JEQ12_004804 (Lysine--tRNA ligase), Ovis aries

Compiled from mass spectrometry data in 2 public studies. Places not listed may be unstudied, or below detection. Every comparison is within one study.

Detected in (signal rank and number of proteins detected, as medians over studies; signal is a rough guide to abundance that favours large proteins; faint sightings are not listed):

* liver	#1000 of 4800 (1 study)

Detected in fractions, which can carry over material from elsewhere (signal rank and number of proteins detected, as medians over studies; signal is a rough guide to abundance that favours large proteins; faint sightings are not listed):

* amniotic epithelial cells, culture medium	#380 of 2400 (1 study)
* amniotic epithelial cells, microvesicle-depleted culture medium	#530 of 2100 (1 study)